# PA14_59830 – DNA 3'-5' helicase, Pseudomonas aeruginosa

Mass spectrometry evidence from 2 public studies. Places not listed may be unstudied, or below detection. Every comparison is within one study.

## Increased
* nutrient-replete growth vs 48 h nitrogen starvation — Pseudomonas aeruginosa UCBPP-PA14 cells in MOPS minimal medium — 4.6x (n=4)
* 6 h vs 1 h of growth — Pseudomonas aeruginosa PA14 liquid cultures — 2.4x (n=4)
* 10 h vs 1 h of growth — Pseudomonas aeruginosa PA14 liquid cultures — 1.9x (n=4)

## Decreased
* 24 h carbon starvation (after nitrogen starvation) vs 48 h nitrogen starvation — Pseudomonas aeruginosa UCBPP-PA14 cells in MOPS minimal medium — 9.1x (n=4)